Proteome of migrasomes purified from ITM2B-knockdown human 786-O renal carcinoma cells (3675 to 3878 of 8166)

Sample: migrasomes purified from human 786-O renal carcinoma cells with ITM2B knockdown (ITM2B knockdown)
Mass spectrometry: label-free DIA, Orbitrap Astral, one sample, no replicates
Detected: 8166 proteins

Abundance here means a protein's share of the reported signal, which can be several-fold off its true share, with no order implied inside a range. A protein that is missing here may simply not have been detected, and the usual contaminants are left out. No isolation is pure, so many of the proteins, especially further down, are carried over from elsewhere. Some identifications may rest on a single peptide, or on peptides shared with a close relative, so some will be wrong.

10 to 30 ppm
AACS (Acetoacetyl-CoA synthetase): known location: cytoplasm and cytosol; AAK1 (AP2-associated protein kinase 1): known location: cell membrane and membrane; ADCY6 (Adenylate cyclase type 6): known location: cell membrane and cell projection; AKTIP (AKT-interacting protein): known location: cytoplasm and cell membrane; AMY2A/AMY1B/AMY1C/… (Pancreatic alpha-amylase): known location: secreted and extracellular space; AMZ2 (Archaemetzincin-2); ANKMY2 (Ankyrin repeat and MYND domain-containing protein 2): known location: cell projection and cilium; ANKRD17 (Ankyrin repeat domain-containing protein 17): known location: cytoplasm and nucleus; AP1S2 (AP-1 complex subunit sigma-2): known location: Golgi and cytoplasmic vesicle membrane; APOBEC3C (DNA dC->dU-editing enzyme APOBEC-3C): known location: nucleus and cytoplasm.
ARAP1 (Arf-GAP with Rho-GAP domain, ANK repeat and PH domain-containing protein 1): known location: cytoplasm and Golgi; ARHGAP31 (Rho GTPase-activating protein 31): known location: cell projection and lamellipodium; ARHGDIB (Rho GDP-dissociation inhibitor 2): known location: cytoplasm and cytosol; ASB1 (Ankyrin repeat and SOCS box protein 1): known location: cytoplasm; ATG2B (Autophagy-related protein 2 homolog B): known location: preautophagosomal structure membrane and lipid droplet; ATP6V0A2 (V-type proton ATPase 116 kDa subunit a 2): known location: cell membrane and endosome membrane; ATP6V1F (V-type proton ATPase subunit F): known location: cytoplasmic vesicle and secretory vesicle; ATP6V1H (V-type proton ATPase subunit H): known location: cytoplasmic vesicle and clathrin-coated vesicle membrane; B4GAT1 (Beta-1,4-glucuronyltransferase 1): known location: Golgi; BLOC1S3 (Biogenesis of lysosome-related organelles complex 1 subunit 3): known location: cytoplasm.
BPHL (Serine hydrolase BPHL): known location: mitochondrion; BRAP (BRCA1-associated protein): known location: cytoplasm; BROX (BRO1 domain-containing protein BROX): known location: nucleus; C6orf120 (UPF0669 protein C6orf120): known location: secreted; CANT1 (Soluble calcium-activated nucleotidase 1): known location: endoplasmic reticulum and Golgi; CASP7 (Caspase-7): known location: cytoplasm and cytosol; CCKBR (Gastrin/cholecystokinin type B receptor): known location: cell membrane; CCM2 (Cerebral cavernous malformations 2 protein): known location: cytoplasm; CCNB1 (G2/mitotic-specific cyclin-B1): known location: cytoplasm and nucleus; CDC20 (Cell division cycle protein 20 homolog): known location: cytoplasm and cytoskeleton.
CDC25C (M-phase inducer phosphatase 3): known location: nucleus; CEP76 (Centrosomal protein of 76 kDa): known location: cytoplasm and cytoskeleton; CFAP20 (Cilia- and flagella-associated protein 20): known location: nucleus and cytoplasm; CHM (Rab proteins geranylgeranyltransferase component A 1): known location: cytoplasm and cytosol; CLASP1 (CLIP-associating protein 1): known location: cytoplasm and cytoskeleton; CMIP (C-Maf-inducing protein): known location: nucleus and cytoplasm; CMTM6 (CKLF-like MARVEL transmembrane domain-containing protein 6): known location: cell membrane and early endosome membrane; COBLL1 (Cordon-bleu protein-like 1); COMMD10 (COMM domain-containing protein 10): known location: cytoplasm and nucleus; COQ6 (Ubiquinone biosynthesis monooxygenase COQ6, mitochondrial): known location: mitochondrion and Golgi.
COX8A (Cytochrome c oxidase subunit 8A, mitochondrial): known location: mitochondrion; CP (Ceruloplasmin): known location: secreted; CPA1 (Carboxypeptidase A1): known location: secreted; CRNKL1 (Crooked neck-like protein 1): known location: nucleus; CSRP2 (Cysteine and glycine-rich protein 2): known location: nucleus; DCTD (Deoxycytidylate deaminase); DCTN6 (Dynactin subunit 6): known location: cytoplasm and cytoskeleton; DDX3Y (ATP-dependent RNA helicase DDX3Y): known location: cytoplasm and nucleus; DFFA (DNA fragmentation factor subunit alpha): known location: cytoplasm; DGAT1 (Diacylglycerol O-acyltransferase 1): known location: endoplasmic reticulum.
DNAJC2 (DnaJ homolog subfamily C member 2): known location: nucleus and cytoplasm; DNM1 (Dynamin-1): known location: cell membrane and membrane; DSP (Desmoplakin): known location: cell junction and desmosome; DUSP12 (Dual specificity protein phosphatase 12): known location: nucleus and cytoplasm; ECD (Protein ecdysoneless homolog): known location: cytoplasm and nucleus; EIF4A2 (Eukaryotic initiation factor 4A-II); ELFN2 (Protein phosphatase 1 regulatory subunit 29): known location: membrane; EPN1 (Epsin-1): known location: cytoplasm and cell membrane; ERCC2 (General transcription and DNA repair factor IIH helicase subunit XPD): known location: nucleus and cytoplasm; EVA1A (Protein eva-1 homolog A): known location: endoplasmic reticulum and lysosome.
EXOC5 (Exocyst complex component 5): known location: cytoplasm and midbody; FDFT1 (Squalene synthase): known location: endoplasmic reticulum; FHIP2A (FHF complex subunit HOOK interacting protein 2A); FLVCR1 (Choline/ethanolamine transporter FLVCR1): known location: cell membrane and mitochondrion; FTH1 (Ferritin heavy chain): known location: cytoplasm and lysosome; GMPPA (Mannose-1-phosphate guanylyltransferase regulatory subunit alpha): known location: cytoplasm; GNA12 (Guanine nucleotide-binding protein subunit alpha-12): known location: cell membrane and lateral cell membrane; GNA15 (Guanine nucleotide-binding protein subunit alpha-15); GNE (Bifunctional UDP-N-acetylglucosamine 2-epimerase/N-acetylmannosamine kinase): known location: cytoplasm and cytosol; GNPDA2 (Glucosamine-6-phosphate deaminase 2): known location: cytoplasm.
GPC1 (Glypican-1): known location: cell membrane and endosome; GSK3B (Glycogen synthase kinase-3 beta): known location: cytoplasm and nucleus; GTF2H2 (General transcription factor IIH subunit 2): known location: nucleus; GUSB (Beta-glucuronidase): known location: lysosome; HAGH (Hydroxyacylglutathione hydrolase, mitochondrial): known location: mitochondrion and cytoplasm; HAS2 (Hyaluronan synthase 2): known location: cell membrane and endoplasmic reticulum; HDHD3 (Haloacid dehalogenase-like hydrolase domain-containing protein 3); HMGCR (3-hydroxy-3-methylglutaryl-coenzyme A reductase): known location: endoplasmic reticulum and peroxisome; IGF2BP3 (Insulin-like growth factor 2 mRNA-binding protein 3): known location: nucleus and cytoplasm; IGFBP3 (Insulin-like growth factor-binding protein 3): known location: secreted and nucleus.
INCENP (Inner centromere protein): known location: nucleus and chromosome; IPO11 (Importin-11): known location: cytoplasm and nucleus; ITSN2 (Intersectin-2): known location: cytoplasm; KIF2A (Kinesin-like protein KIF2A): known location: cytoplasm and cytoskeleton; KMO (Kynurenine 3-monooxygenase): known location: mitochondrion; KNTC1 (Kinetochore-associated protein 1): known location: cytoplasm and nucleus; KRIT1 (Krev interaction trapped protein 1): known location: cytoplasm and cytoskeleton; LAS1L (Ribosomal biogenesis protein LAS1L): known location: nucleus and nucleolus; MAN2A2 (Alpha-mannosidase 2x): known location: Golgi; MAP1S (Microtubule-associated protein 1S): known location: nucleus and cytoplasm.
MAP2K3 (Dual specificity mitogen-activated protein kinase kinase 3); MAP3K4 (Mitogen-activated protein kinase kinase kinase 4): known location: cytoplasm and perinuclear region; MED12 (Mediator of RNA polymerase II transcription subunit 12): known location: nucleus; MFSD12 (Major facilitator superfamily domain-containing protein 12): known location: melanosome membrane and lysosome; MIEN1 (Migration and invasion enhancer 1): known location: cytoplasm and cytosol; MLH1 (DNA mismatch repair protein Mlh1): known location: nucleus and chromosome; MMGT1 (ER membrane protein complex subunit 5): known location: endoplasmic reticulum and Golgi; MRPL35 (Large ribosomal subunit protein bL35m): known location: mitochondrion; MRPL55 (Large ribosomal subunit protein mL55): known location: mitochondrion; MRPS14 (Small ribosomal subunit protein uS14m): known location: mitochondrion.
MTREX (Exosome RNA helicase MTR4): known location: nucleus and nucleoplasm; MVD (Diphosphomevalonate decarboxylase): known location: cytoplasm; NCAPG2 (Condensin-2 complex subunit G2): known location: nucleus; NEXN (Nexilin): known location: cytoplasm and cytoskeleton; NHLRC2 (NHL repeat-containing protein 2): known location: cytoplasm and cytosol; NME7 (Nucleoside diphosphate kinase homolog 7): known location: cytoplasm and cytoskeleton; NPM3 (Nucleoplasmin-3): known location: nucleus and nucleolus; NUMB (Protein numb homolog): known location: cell membrane and endosome membrane; NUP50 (Nuclear pore complex protein Nup50): known location: nucleus and nuclear pore complex; NUP98 (Nuclear pore complex protein Nup98-Nup96): known location: nucleus and nuclear pore complex.
ODR4 (Protein odr-4 homolog): known location: membrane; OSBPL10 (Oxysterol-binding protein-related protein 10): known location: cytoplasm and cytoskeleton; OSBPL3 (Oxysterol-binding protein-related protein 3): known location: endoplasmic reticulum and cytoplasm; OSTM1 (Osteopetrosis-associated transmembrane protein 1): known location: lysosome; OVCA2 (Esterase OVCA2); PAF1 (RNA polymerase II-associated factor 1 homolog): known location: nucleus; PAPOLA (Poly(A) polymerase alpha): known location: cytoplasm and nucleus; PARL (Presenilin-associated rhomboid-like protein, mitochondrial): known location: mitochondrion and nucleus; PBXIP1 (Pre-B-cell leukemia transcription factor-interacting protein 1): known location: cytoplasm and cytoskeleton; PCCB (Propionyl-CoA carboxylase beta chain, mitochondrial): known location: mitochondrion.
PELO (Protein pelota homolog): known location: cytoplasm; PEX1 (Peroxisomal ATPase PEX1): known location: cytoplasm and cytosol; PEX6 (Peroxisomal ATPase PEX6): known location: cytoplasm and cytosol; PFKFB2 (6-phosphofructo-2-kinase/fructose-2,6-bisphosphatase 2); PHF5A (PHD finger-like domain-containing protein 5A): known location: nucleus; PHF6 (PHD finger protein 6): known location: nucleus and nucleolus; PHLDB2 (Pleckstrin homology-like domain family B member 2): known location: cytoplasm and cell cortex; PIKFYVE (1-phosphatidylinositol 3-phosphate 5-kinase): known location: endosome membrane and early endosome membrane; POGLUT1 (Protein O-glucosyltransferase 1): known location: endoplasmic reticulum; PPAT (Amidophosphoribosyltransferase).
PPP2R5A (Serine/threonine-protein phosphatase 2A 56 kDa regulatory subunit alpha isoform): known location: cytoplasm and nucleus; PSMG3 (Proteasome assembly chaperone 3); PTTG1IP (Pituitary tumor-transforming gene 1 protein-interacting protein): known location: membrane and cytoplasm; PUM1 (Pumilio homolog 1): known location: cytoplasm and p-body; QKI (KH domain-containing RNA-binding protein QKI): known location: nucleus and cytoplasm; RAB9A (Ras-related protein Rab-9A): known location: cell membrane and endoplasmic reticulum; RABGGTA (Geranylgeranyl transferase type-2 subunit alpha); RAPGEF2 (Rap guanine nucleotide exchange factor 2): known location: cytoplasm and perinuclear region; RDH14 (Retinol dehydrogenase 14); RHAG (Ammonium transporter Rh type A): known location: membrane.
RHOT1 (Mitochondrial Rho GTPase 1): known location: mitochondrion; RILPL2 (RILP-like protein 2): known location: cytoplasm and cytosol; RIPK2 (Receptor-interacting serine/threonine-protein kinase 2): known location: cytoplasm and cell membrane; RND3 (Rho-related GTP-binding protein RhoE): known location: Golgi; RPA2 (Replication protein A 32 kDa subunit): known location: nucleus and pml body; RPF2 (Ribosome production factor 2 homolog): known location: nucleus and nucleolus; RPRD1B (Regulation of nuclear pre-mRNA domain-containing protein 1B): known location: nucleus; RPS27L (Ribosomal protein eS27-like); RSRC1 (Serine/Arginine-related protein 53): known location: nucleus and cytoplasm; SCAP (Sterol regulatory element-binding protein cleavage-activating protein): known location: endoplasmic reticulum and Golgi.
SEC24B (Protein transport protein Sec24B): known location: cytoplasmic vesicle and copii-coated vesicle membrane; SEL1L3 (Protein sel-1 homolog 3): known location: membrane; SH3GLB2 (Endophilin-B2): known location: cytoplasm; SLC12A6 (Solute carrier family 12 member 6): known location: cell membrane and basolateral cell membrane; SLC25A40 (Mitochondrial glutathione transporter SLC25A40): known location: mitochondrion; SLC26A6 (Solute carrier family 26 member 6): known location: cell membrane and apical cell membrane; SLC35C1 (GDP-fucose transporter 1): known location: Golgi; SLC39A13 (Zinc transporter ZIP13): known location: Golgi and cytoplasmic vesicle membrane; SMARCA2 (SWI/SNF-related matrix-associated actin-dependent regulator of chromatin subfamily A member 2): known location: nucleus; SMARCA4 (SWI/SNF-related matrix-associated actin-dependent regulator of chromatin subfamily A member 4): known location: nucleus.
SMPD1 (Sphingomyelin phosphodiesterase): known location: lysosome and lipid droplet; SNX33 (Sorting nexin-33): known location: cytoplasm and cytosol; SPTBN2 (Spectrin beta chain, non-erythrocytic 2): known location: cytoplasm and cytoskeleton; SRA1 (Steroid receptor RNA activator 1): known location: nucleus and cytoplasm; SRR (Serine racemase); STAM (Signal transducing adapter molecule 1): known location: cytoplasm and early endosome membrane; STARD3 (StAR-related lipid transfer protein 3): known location: late endosome membrane; STX7 (Syntaxin-7): known location: early endosome membrane; SUMF1 (Formylglycine-generating enzyme): known location: endoplasmic reticulum; TACC3 (Transforming acidic coiled-coil-containing protein 3): known location: cytoplasm and cytoskeleton.
TAF7 (Transcription initiation factor TFIID subunit 7): known location: nucleus; TANC2 (Protein TANC2): known location: cell projection and dendritic spine; TAPBPL (Tapasin-related protein): known location: cell membrane and endoplasmic reticulum; TGFB2 (Transforming growth factor beta-2 proprotein): known location: secreted and extracellular space; THUMPD1 (THUMP domain-containing protein 1); TMEM123 (Porimin): known location: membrane; TMEM184B (Transmembrane protein 184B): known location: membrane; TNS3 (Tensin-3): known location: cell junction and focal adhesion; TOR2A (Torsin-2A): known location: endoplasmic reticulum; TP53BP1 (TP53-binding protein 1): known location: nucleus and chromosome.
TRAF1 (TNF receptor-associated factor 1); TRIM5 (Tripartite motif-containing protein 5): known location: cytoplasm and nucleus; TRNT1 (CCA tRNA nucleotidyltransferase 1, mitochondrial): known location: mitochondrion and cytoplasm; TSPAN9 (Tetraspanin-9): known location: membrane; TTC17 (Tetratricopeptide repeat protein 17): known location: cytoplasm and cell membrane; TUBG1 (Tubulin gamma-1 chain): known location: cytoplasm and cytoskeleton; TVP23B (Golgi apparatus membrane protein TVP23 homolog B): known location: membrane; TYK2 (Non-receptor tyrosine-protein kinase TYK2); UBE2A (Ubiquitin-conjugating enzyme E2 A): known location: late endosome and lysosome; UEVLD (Ubiquitin-conjugating enzyme E2 variant 3).
UFC1 (Ubiquitin-fold modifier-conjugating enzyme 1); USP32 (Ubiquitin carboxyl-terminal hydrolase 32): known location: Golgi; VAMP7 (Vesicle-associated membrane protein 7): known location: cytoplasmic vesicle and secretory vesicle membrane; VARS2 (Valine--tRNA ligase, mitochondrial): known location: mitochondrion; VEZT (Vezatin): known location: cell membrane and cell projection; VPS25 (Vacuolar protein-sorting-associated protein 25): known location: cytoplasm and endosome membrane; VPS33A (Vacuolar protein sorting-associated protein 33A): known location: cytoplasmic vesicle and late endosome membrane; WDR5 (WD repeat-containing protein 5): known location: nucleus; WNT5A (Protein Wnt-5a): known location: secreted and extracellular space; ZBTB8OS (Protein archease).
ZFR (Zinc finger RNA-binding protein): known location: nucleus and cytoplasm; ZFYVE21 (Zinc finger FYVE domain-containing protein 21): known location: cell junction and focal adhesion; ZMYM4 (Zinc finger MYM-type protein 4); ZRANB2 (Zinc finger Ran-binding domain-containing protein 2): known location: nucleus.